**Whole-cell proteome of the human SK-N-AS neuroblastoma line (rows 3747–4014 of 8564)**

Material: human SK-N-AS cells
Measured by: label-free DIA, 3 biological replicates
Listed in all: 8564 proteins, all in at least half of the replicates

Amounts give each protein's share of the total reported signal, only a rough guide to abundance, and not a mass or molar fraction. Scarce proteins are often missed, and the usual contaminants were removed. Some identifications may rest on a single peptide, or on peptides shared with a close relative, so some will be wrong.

| rank | gene | description | amount (ppm) | detected in |
| --- | --- | --- | --- | --- |
| 3747 | RLIG1 | RNA ligase 1 | 29 | 3/3 |
| 3748 | PARD3 | Partitioning defective 3 homolog | 29 | 3/3 |
| 3749 | MIER1 | Mesoderm induction early response protein 1 | 29 | 3/3 |
| 3750 | RAPGEF6 | Rap guanine nucleotide exchange factor 6 | 29 | 3/3 |
| 3751 | HSBP1 | Heat shock factor-binding protein 1 | 29 | 3/3 |
| 3752 | MEST | Mesoderm-specific transcript homolog protein | 29 | 3/3 |
| 3753 | URB2 | Unhealthy ribosome biogenesis protein 2 homolog | 29 | 3/3 |
| 3754 | NDUFS5 | NADH dehydrogenase [ubiquinone] iron-sulfur protein 5 | 29 | 3/3 |
| 3755 | BRD2 | Bromodomain-containing protein 2 | 29 | 3/3 |
| 3756 | ERAP2 | Endoplasmic reticulum aminopeptidase 2 | 29 | 3/3 |
| 3757 | DOCK4 | Dedicator of cytokinesis protein 4 | 29 | 3/3 |
| 3758 | POLR2D | DNA-directed RNA polymerase II subunit RPB4 | 29 | 3/3 |
| 3759 | OTUD7B | OTU domain-containing protein 7B | 29 | 3/3 |
| 3760 | TMEM192 | Transmembrane protein 192 | 29 | 3/3 |
| 3761 | SPOUT1 | 28S rRNA (uridine-N(3))-methyltransferase | 29 | 3/3 |
| 3762 | SNRPD1 | Small nuclear ribonucleoprotein Sm D1 | 29 | 3/3 |
| 3763 | AFF4 | AF4/FMR2 family member 4 | 29 | 3/3 |
| 3764 | BNIP2 | BCL2/adenovirus E1B 19 kDa protein-interacting protein 2 | 29 | 3/3 |
| 3765 | NRF1 | Nuclear respiratory factor 1 | 29 | 3/3 |
| 3766 | MYH11 | Myosin-11 | 29 | 3/3 |
| 3767 | SUN2 | SUN domain-containing protein 2 | 29 | 3/3 |
| 3768 | TNFRSF10B | Tumor necrosis factor receptor superfamily member 10B | 29 | 3/3 |
| 3769 | AGO2 | Protein argonaute-2 | 29 | 3/3 |
| 3770 | IRAG2 | Inositol 1,4,5-triphosphate receptor associated 2 | 29 | 3/3 |
| 3771 | RBM15B | Putative RNA-binding protein 15B | 29 | 3/3 |
| 3772 | RELCH | RAB11-binding protein RELCH | 29 | 3/3 |
| 3773 | PREPL | Prolyl endopeptidase-like | 29 | 3/3 |
| 3774 | SERINC1 | Serine incorporator 1 | 29 | 3/3 |
| 3775 | IBA57 | Iron-sulfur cluster assembly factor IBA57, mitochondrial | 28 | 3/3 |
| 3776 | PIK3C3 | Phosphatidylinositol 3-kinase catalytic subunit type 3 | 28 | 3/3 |
| 3777 | HEMK2 | Methyltransferase HEMK2 | 28 | 3/3 |
| 3778 | EXOC8 | Exocyst complex component 8 | 28 | 3/3 |
| 3779 | MEA1 | Male-enhanced antigen 1 | 28 | 3/3 |
| 3780 | CD3G | T-cell surface glycoprotein CD3 gamma chain | 28 | 2/3 |
| 3781 | SUPT7L | STAGA complex 65 subunit gamma | 28 | 3/3 |
| 3782 | NECTIN3 | Nectin-3 | 28 | 3/3 |
| 3783 | AGO1 | Protein argonaute-1 | 28 | 3/3 |
| 3784 | WDR70 | WD repeat-containing protein 70 | 28 | 3/3 |
| 3785 | CTNND1 | Catenin delta-1 | 28 | 3/3 |
| 3786 | MTR | Methionine synthase | 28 | 3/3 |
| 3787 | CLCC1 | Chloride channel CLIC-like protein 1 | 28 | 3/3 |
| 3788 | SURF1 | Surfeit locus protein 1 | 28 | 3/3 |
| 3789 | EXTL2 | Exostosin-like 2 | 28 | 3/3 |
| 3790 | ITPR2 | Inositol 1,4,5-trisphosphate-gated calcium channel ITPR2 | 28 | 3/3 |
| 3791 | GPSM1 | G-protein-signaling modulator 1 | 28 | 3/3 |
| 3792 | NR3C1 | Glucocorticoid receptor | 28 | 3/3 |
| 3793 | EMC4 | ER membrane protein complex subunit 4 | 28 | 3/3 |
| 3794 | MRPL34 | Large ribosomal subunit protein bL34m | 28 | 3/3 |
| 3795 | VCPIP1 | Deubiquitinating protein VCPIP1 | 28 | 3/3 |
| 3796 | CCNH | Cyclin-H | 28 | 3/3 |
| 3797 | ALDH3A2 | Aldehyde dehydrogenase family 3 member A2 | 28 | 3/3 |
| 3798 | EMILIN1 | EMILIN-1 | 28 | 3/3 |
| 3799 | BOD1L1 | Biorientation of chromosomes in cell division protein 1-like 1 | 28 | 3/3 |
| 3800 | PTPRF | Receptor-type tyrosine-protein phosphatase F | 28 | 3/3 |
| 3801 | CCDC97 | Coiled-coil domain-containing protein 97 | 28 | 3/3 |
| 3802 | PNKD | Probable thioesterase PNKD | 28 | 3/3 |
| 3803 | CASK | Peripheral plasma membrane protein CASK | 28 | 3/3 |
| 3804 | TBC1D10B | TBC1 domain family member 10B | 28 | 3/3 |
| 3805 | COQ9 | Ubiquinone biosynthesis protein COQ9, mitochondrial | 28 | 3/3 |
| 3806 | NCBP3 | Nuclear cap-binding protein subunit 3 | 28 | 3/3 |
| 3807 | PEG10 | Retrotransposon-derived protein PEG10 | 28 | 3/3 |
| 3808 | SLC38A1 | Sodium-coupled neutral amino acid symporter 1 | 28 | 3/3 |
| 3809 | JAGN1 | Protein jagunal homolog 1 | 28 | 3/3 |
| 3810 | PPP1R2 | Protein phosphatase inhibitor 2 | 28 | 3/3 |
| 3811 | CETN2 | Centrin-2 | 28 | 3/3 |
| 3812 | SLC2A1 | Solute carrier family 2, facilitated glucose transporter member 1 | 28 | 3/3 |
| 3813 | MBNL2 | Muscleblind-like protein 2 | 28 | 3/3 |
| 3814 | ALG9 | Alpha-1,2-mannosyltransferase ALG9 | 28 | 3/3 |
| 3815 | NUDT10 | Diphosphoinositol polyphosphate phosphohydrolase 3-alpha | 28 | 3/3 |
| 3816 | RP9 | Retinitis pigmentosa 9 protein | 28 | 3/3 |
| 3817 | FN3KRP | Ketosamine-3-kinase | 28 | 3/3 |
| 3818 | FKBP5 | Peptidyl-prolyl cis-trans isomerase FKBP5 | 28 | 3/3 |
| 3819 | CUL2 | Cullin-2 | 28 | 3/3 |
| 3820 | PTPRS | Receptor-type tyrosine-protein phosphatase S | 28 | 3/3 |
| 3821 | MIEF1 | Mitochondrial ribosome and complex I assembly factor AltMIEF1 | 28 | 3/3 |
| 3822 | APOBEC3C | DNA dC->dU-editing enzyme APOBEC-3C | 28 | 3/3 |
| 3823 | AKAP8 | A-kinase anchor protein 8 | 28 | 3/3 |
| 3824 | LIN9 | Protein lin-9 homolog | 28 | 3/3 |
| 3825 | AKAP12 | A-kinase anchor protein 12 | 28 | 3/3 |
| 3826 | NUDT16L1 | Tudor-interacting repair regulator protein | 28 | 3/3 |
| 3827 | ARFGEF2 | Brefeldin A-inhibited guanine nucleotide-exchange protein 2 | 28 | 3/3 |
| 3828 | DDX51 | ATP-dependent RNA helicase DDX51 | 28 | 3/3 |
| 3829 | PGGT1B | Geranylgeranyl transferase type-1 subunit beta | 28 | 3/3 |
| 3830 | GLRX5 | Glutaredoxin-related protein 5, mitochondrial | 28 | 3/3 |
| 3831 | ARHGEF40 | Rho guanine nucleotide exchange factor 40 | 28 | 3/3 |
| 3832 | NBDY | Negative regulator of P-body association | 28 | 3/3 |
| 3833 | MRPL57 | Large ribosomal subunit protein mL63 | 28 | 3/3 |
| 3834 | MYO6 | Unconventional myosin-VI | 28 | 3/3 |
| 3835 | ZNF316 | Zinc finger protein 316 | 28 | 3/3 |
| 3836 | LAMTOR2 | Ragulator complex protein LAMTOR2 | 28 | 3/3 |
| 3837 | SCAF11 | Protein SCAF11 | 28 | 3/3 |
| 3838 | EML2 | Echinoderm microtubule-associated protein-like 2 | 28 | 3/3 |
| 3839 | CLIP1 | CAP-Gly domain-containing linker protein 1 | 28 | 3/3 |
| 3840 | PDF | Peptide deformylase, mitochondrial | 28 | 3/3 |
| 3841 | TBL2 | Transducin beta-like protein 2 | 28 | 3/3 |
| 3842 | RETREG3 | Reticulophagy regulator 3 | 28 | 3/3 |
| 3843 | SMG8 | Nonsense-mediated mRNA decay factor SMG8 | 28 | 3/3 |
| 3844 | AP1S1 | AP-1 complex subunit sigma-1A | 28 | 3/3 |
| 3845 | SMAD5 | Mothers against decapentaplegic homolog 5 | 28 | 3/3 |
| 3846 | ELMO2 | Engulfment and cell motility protein 2 | 28 | 3/3 |
| 3847 | MRPL55 | Large ribosomal subunit protein mL55 | 27 | 3/3 |
| 3848 | PDCD2L | Programmed cell death protein 2-like | 27 | 3/3 |
| 3849 | MAPKAPK2 | MAP kinase-activated protein kinase 2 | 27 | 3/3 |
| 3850 | CEP290 | Centrosomal protein of 290 kDa | 27 | 3/3 |
| 3851 | VPS37A | Vacuolar protein sorting-associated protein 37A | 27 | 3/3 |
| 3852 | TSPAN8 | Tetraspanin-8 | 27 | 3/3 |
| 3853 | CROCC | Rootletin | 27 | 3/3 |
| 3854 | COG1 | Conserved oligomeric Golgi complex subunit 1 | 27 | 3/3 |
| 3855 | KIN | DNA/RNA-binding protein KIN17 | 27 | 3/3 |
| 3856 | TBC1D9B | TBC1 domain family member 9B | 27 | 3/3 |
| 3857 | RCL1 | RNA 3'-terminal phosphate cyclase-like protein | 27 | 3/3 |
| 3858 | TMEM51 | Transmembrane protein 51 | 27 | 3/3 |
| 3859 | ITGAE | Integrin alpha-E | 27 | 3/3 |
| 3860 | PROCR | Endothelial protein C receptor | 27 | 3/3 |
| 3861 | RIOX1 | Ribosomal oxygenase 1 | 27 | 3/3 |
| 3862 | RBM45 | RNA-binding protein 45 | 27 | 3/3 |
| 3863 | ACADSB | Short/branched chain specific acyl-CoA dehydrogenase, mitochondrial | 27 | 3/3 |
| 3864 | MRPS12 | Small ribosomal subunit protein uS12m | 27 | 3/3 |
| 3865 | SNX15 | Sorting nexin-15 | 27 | 3/3 |
| 3866 | RRAGA | Ras-related GTP-binding protein A | 27 | 3/3 |
| 3867 | CNOT10 | CCR4-NOT transcription complex subunit 10 | 27 | 3/3 |
| 3868 | USP11 | Ubiquitin carboxyl-terminal hydrolase 11 | 27 | 3/3 |
| 3869 | DNAH12 | Dynein axonemal heavy chain 12 | 27 | 2/3 |
| 3870 | RANBP10 | Ran-binding protein 10 | 27 | 3/3 |
| 3871 | TIMM23 | Mitochondrial import inner membrane translocase subunit Tim23 | 27 | 3/3 |
| 3872 | ATP6V1D | V-type proton ATPase subunit D | 27 | 3/3 |
| 3873 | USP33 | Ubiquitin carboxyl-terminal hydrolase 33 | 27 | 3/3 |
| 3874 | EMC3 | ER membrane protein complex subunit 3 | 27 | 3/3 |
| 3875 | FAR1 | Fatty acyl-CoA reductase 1 | 27 | 3/3 |
| 3876 | DROSHA | Ribonuclease 3 | 27 | 3/3 |
| 3877 | NFKBIB | NF-kappa-B inhibitor beta | 27 | 3/3 |
| 3878 | CDCA5 | Sororin | 27 | 3/3 |
| 3879 | PRRT4 | Proline-rich transmembrane protein 4 | 27 | 3/3 |
| 3880 | LACTB | Serine beta-lactamase-like protein LACTB, mitochondrial | 27 | 3/3 |
| 3881 | KCTD5 | BTB/POZ domain-containing protein KCTD5 | 27 | 3/3 |
| 3882 | NBAS | NBAS subunit of NRZ tethering complex | 27 | 3/3 |
| 3883 | PDPR | Pyruvate dehydrogenase phosphatase regulatory subunit, mitochondrial | 27 | 3/3 |
| 3884 | GTF2A2 | Transcription initiation factor IIA subunit 2 | 27 | 3/3 |
| 3885 | ATG4B | Cysteine protease ATG4B | 27 | 3/3 |
| 3886 | CHAF1A | Chromatin assembly factor 1 subunit A | 27 | 3/3 |
| 3887 | STX8 | Syntaxin-8 | 27 | 3/3 |
| 3888 | DYNLL2 | Dynein light chain 2, cytoplasmic | 27 | 3/3 |
| 3889 | PHF14 | PHD finger protein 14 | 27 | 3/3 |
| 3890 | RALBP1 | RalA-binding protein 1 | 27 | 3/3 |
| 3891 | PRP4K | Serine/threonine-protein kinase PRP4 homolog | 27 | 3/3 |
| 3892 | MYO9B | Unconventional myosin-IXb | 27 | 3/3 |
| 3893 | MAX | Protein max | 27 | 3/3 |
| 3894 | TTI1 | TELO2-interacting protein 1 homolog | 27 | 3/3 |
| 3895 | CLP1 | Polyribonucleotide 5'-hydroxyl-kinase Clp1 | 27 | 3/3 |
| 3896 | S100A16 | Protein S100-A16 | 27 | 3/3 |
| 3897 | H0YIV9 | Glutamyl-tRNA(Gln) amidotransferase subunit C, mitochondrial | 27 | 3/3 |
| 3898 | ALAD | Delta-aminolevulinic acid dehydratase | 27 | 3/3 |
| 3899 | MLF2 | Myeloid leukemia factor 2 | 27 | 3/3 |
| 3900 | PAXBP1 | PAX3- and PAX7-binding protein 1 | 27 | 3/3 |
| 3901 | DLGAP4 | Disks large-associated protein 4 | 27 | 3/3 |
| 3902 | ELF2 | ETS-related transcription factor Elf-2 | 27 | 3/3 |
| 3903 | MRPS30 | Large ribosomal subunit protein mL65 | 27 | 3/3 |
| 3904 | HIKESHI | Protein Hikeshi | 27 | 3/3 |
| 3905 | TMEM184C | Transmembrane protein 184C | 27 | 3/3 |
| 3906 | NSMCE2 | E3 SUMO-protein ligase NSE2 | 27 | 3/3 |
| 3907 | PBXIP1 | Pre-B-cell leukemia transcription factor-interacting protein 1 | 27 | 3/3 |
| 3908 | NDUFA11 | NADH dehydrogenase [ubiquinone] 1 alpha subcomplex subunit 11 | 27 | 3/3 |
| 3909 | ERVK3-1 | Endogenous retrovirus group K3 member 1 | 27 | 3/3 |
| 3910 | ARL2BP | ADP-ribosylation factor-like protein 2-binding protein | 27 | 3/3 |
| 3911 | IRS2 | Insulin receptor substrate 2 | 27 | 3/3 |
| 3912 | CAVIN1 | Caveolae-associated protein 1 | 27 | 3/3 |
| 3913 | GCLC | Glutamate--cysteine ligase catalytic subunit | 27 | 3/3 |
| 3914 | OCRL | Inositol polyphosphate 5-phosphatase OCRL | 27 | 3/3 |
| 3915 | SKP2 | S-phase kinase-associated protein 2 | 27 | 3/3 |
| 3916 | IMP3 | U3 small nucleolar ribonucleoprotein protein IMP3 | 27 | 3/3 |
| 3917 | TRAPPC12 | Trafficking protein particle complex subunit 12 | 27 | 3/3 |
| 3918 | IFT27 | Intraflagellar transport protein 27 homolog | 27 | 3/3 |
| 3919 | GLYR1 | Cytokine-like nuclear factor N-PAC | 27 | 3/3 |
| 3920 | COL3A1 | Collagen alpha-1(III) chain | 27 | 3/3 |
| 3921 | SLC39A7 | Zinc transporter SLC39A7 | 27 | 3/3 |
| 3922 | NUMBL | Numb-like protein | 27 | 3/3 |
| 3923 | CLN6 | Ceroid-lipofuscinosis neuronal protein 6 | 27 | 3/3 |
| 3924 | RABGGTA | Geranylgeranyl transferase type-2 subunit alpha | 27 | 3/3 |
| 3925 | POLB | DNA polymerase beta | 27 | 3/3 |
| 3926 | NDC1 | Nucleoporin NDC1 | 27 | 3/3 |
| 3927 | GTF2H3 | General transcription factor IIH subunit 3 | 27 | 3/3 |
| 3928 | NDUFB7 | NADH dehydrogenase [ubiquinone] 1 beta subcomplex subunit 7 | 27 | 3/3 |
| 3929 | TRIM21 | E3 ubiquitin-protein ligase TRIM21 | 27 | 3/3 |
| 3930 | MAN2A1 | Alpha-mannosidase 2 | 26 | 3/3 |
| 3931 | ACTR8 | Actin-related protein 8 | 26 | 3/3 |
| 3932 | KIF22 | Kinesin-like protein KIF22 | 26 | 3/3 |
| 3933 | MARCHF5 | E3 ubiquitin-protein ligase MARCHF5 | 26 | 3/3 |
| 3934 | KLHL12 | Kelch-like protein 12 | 26 | 3/3 |
| 3935 | NOL7 | U3 small nucleolar RNA-associated protein NOL7 | 26 | 3/3 |
| 3936 | GCC1 | GRIP and coiled-coil domain-containing protein 1 | 26 | 3/3 |
| 3937 | NHSL2 | NHS-like protein 2 | 26 | 3/3 |
| 3938 | FAR2 | Fatty acyl-CoA reductase 2 | 26 | 3/3 |
| 3939 | EPB41 | Protein 4.1 | 26 | 3/3 |
| 3940 | METTL14 | N(6)-adenosine-methyltransferase non-catalytic subunit METTL14 | 26 | 3/3 |
| 3941 | FTL | Ferritin light chain | 26 | 3/3 |
| 3942 | MICAL2 | [F-actin]-monooxygenase MICAL2 | 26 | 3/3 |
| 3943 | PRKCI | Protein kinase C iota type | 26 | 3/3 |
| 3944 | EEFSEC | Selenocysteine-specific elongation factor | 26 | 3/3 |
| 3945 | CAMK2G | Calcium/calmodulin-dependent protein kinase type II subunit gamma | 26 | 3/3 |
| 3946 | APPL1 | DCC-interacting protein 13-alpha | 26 | 3/3 |
| 3947 | ZMIZ1 | Zinc finger MIZ domain-containing protein 1 | 26 | 3/3 |
| 3948 | SMG6 | Telomerase-binding protein EST1A | 26 | 3/3 |
| 3949 | TAX1BP3 | Tax1-binding protein 3 | 26 | 3/3 |
| 3950 | RETSAT | All-trans-retinol 13,14-reductase | 26 | 3/3 |
| 3951 | VPS33B | Vacuolar protein sorting-associated protein 33B | 26 | 3/3 |
| 3952 | QRSL1 | Glutamyl-tRNA(Gln) amidotransferase subunit A, mitochondrial | 26 | 3/3 |
| 3953 | NAF1 | H/ACA ribonucleoprotein complex non-core subunit NAF1 | 26 | 3/3 |
| 3954 | MROH1 | Maestro heat-like repeat-containing protein family member 1 | 26 | 3/3 |
| 3955 | PRPF38B | Pre-mRNA-splicing factor 38B | 26 | 3/3 |
| 3956 | PPP4R3A | Serine/threonine-protein phosphatase 4 regulatory subunit 3A | 26 | 3/3 |
| 3957 | MRPL21 | Large ribosomal subunit protein bL21m | 26 | 3/3 |
| 3958 | CDK13 | Cyclin-dependent kinase 13 | 26 | 3/3 |
| 3959 | APPL2 | DCC-interacting protein 13-beta | 26 | 3/3 |
| 3960 | EARS2 | Nondiscriminating glutamyl-tRNA synthetase EARS2, mitochondrial | 26 | 3/3 |
| 3961 | CLPB | Mitochondrial disaggregase | 26 | 3/3 |
| 3962 | USP13 | Ubiquitin carboxyl-terminal hydrolase 13 | 26 | 3/3 |
| 3963 | SLC4A1AP | Kanadaptin | 26 | 3/3 |
| 3964 | ANKRD2 | Ankyrin repeat domain-containing protein 2 | 26 | 3/3 |
| 3965 | PRR14 | Proline-rich protein 14 | 26 | 3/3 |
| 3966 | TOLLIP | Toll-interacting protein | 26 | 3/3 |
| 3967 | TSPAN3 | Tetraspanin-3 | 26 | 3/3 |
| 3968 | CRELD2 | Protein disulfide isomerase CRELD2 | 26 | 3/3 |
| 3969 | POP7 | Ribonuclease P protein subunit p20 | 26 | 3/3 |
| 3970 | CDS2 | Phosphatidate cytidylyltransferase 2 | 26 | 3/3 |
| 3971 | ASDURF | ASNSD1 upstream open reading frame protein | 26 | 3/3 |
| 3972 | SNX7 | Sorting nexin-7 | 26 | 3/3 |
| 3973 | BRK1 | Protein BRICK1 | 26 | 3/3 |
| 3974 | ECI2 | Enoyl-CoA delta isomerase 2 | 26 | 3/3 |
| 3975 | ZSWIM8 | Zinc finger SWIM domain-containing protein 8 | 26 | 3/3 |
| 3976 | KNTC1 | Kinetochore-associated protein 1 | 26 | 3/3 |
| 3977 | ELOVL1 | Very long chain fatty acid elongase 1 | 26 | 3/3 |
| 3978 | OTULIN | Ubiquitin thioesterase otulin | 26 | 3/3 |
| 3979 | CCDC134 | Coiled-coil domain-containing protein 134 | 26 | 3/3 |
| 3980 | A0A3B3ITR4 | Krev interaction trapped protein 1 | 26 | 3/3 |
| 3981 | GNB1L | Guanine nucleotide-binding protein subunit beta-like protein 1 | 26 | 3/3 |
| 3982 | SPARC | SPARC | 26 | 3/3 |
| 3983 | TMEM11 | Transmembrane protein 11, mitochondrial | 26 | 3/3 |
| 3984 | DAG1 | Dystroglycan 1 | 26 | 3/3 |
| 3985 | TIMM17A | Mitochondrial import inner membrane translocase subunit Tim17-A | 26 | 3/3 |
| 3986 | IMPA2 | Inositol monophosphatase 2 | 26 | 3/3 |
| 3987 | PTPN6 | Tyrosine-protein phosphatase non-receptor type 6 | 26 | 3/3 |
| 3988 | TELO2 | Telomere length regulation protein TEL2 homolog | 26 | 3/3 |
| 3989 | PUM2 | Pumilio homolog 2 | 26 | 3/3 |
| 3990 | FYTTD1 | UAP56-interacting factor | 26 | 3/3 |
| 3991 | RCOR1 | REST corepressor 1 | 26 | 3/3 |
| 3992 | LPCAT4 | Lysophospholipid acyltransferase LPCAT4 | 26 | 3/3 |
| 3993 | AKAP10 | A-kinase anchor protein 10, mitochondrial | 26 | 3/3 |
| 3994 | GLTP | Glycolipid transfer protein | 26 | 3/3 |
| 3995 | TYRP1 | 5,6-dihydroxyindole-2-carboxylic acid oxidase | 26 | 3/3 |
| 3996 | COG3 | Conserved oligomeric Golgi complex subunit 3 | 26 | 3/3 |
| 3997 | PSME4 | Proteasome activator complex subunit 4 | 26 | 3/3 |
| 3998 | PRCP | Lysosomal Pro-X carboxypeptidase | 26 | 3/3 |
| 3999 | HDAC6 | Protein deacetylase HDAC6 | 26 | 3/3 |
| 4000 | NFATC2 | Nuclear factor of activated T-cells, cytoplasmic 2 | 26 | 2/3 |
| 4001 | RASAL3 | RAS protein activator like-3 | 26 | 3/3 |
| 4002 | SYNE1 | Nesprin-1 | 26 | 3/3 |
| 4003 | SNX18 | Sorting nexin-18 | 26 | 3/3 |
| 4004 | RBM22 | Pre-mRNA-splicing factor RBM22 | 26 | 3/3 |
| 4005 | NUDT15 | Nucleotide triphosphate diphosphatase NUDT15 | 26 | 3/3 |
| 4006 | MSRB2 | Methionine-R-sulfoxide reductase B2, mitochondrial | 26 | 3/3 |
| 4007 | GTF2H1 | General transcription factor IIH subunit 1 | 26 | 3/3 |
| 4008 | ASPM | Abnormal spindle-like microcephaly-associated protein | 26 | 3/3 |
| 4009 | PIP4P1 | Type 1 phosphatidylinositol 4,5-bisphosphate 4-phosphatase | 26 | 3/3 |
| 4010 | ACSF2 | Medium-chain acyl-CoA ligase ACSF2, mitochondrial | 26 | 3/3 |
| 4011 | STARD3NL | STARD3 N-terminal-like protein | 25 | 3/3 |
| 4012 | PEX5 | Peroxisomal targeting signal 1 receptor | 25 | 3/3 |
| 4013 | SSBP3 | Single-stranded DNA-binding protein 3 | 25 | 3/3 |
| 4014 | FNBP4 | Formin-binding protein 4 | 25 | 3/3 |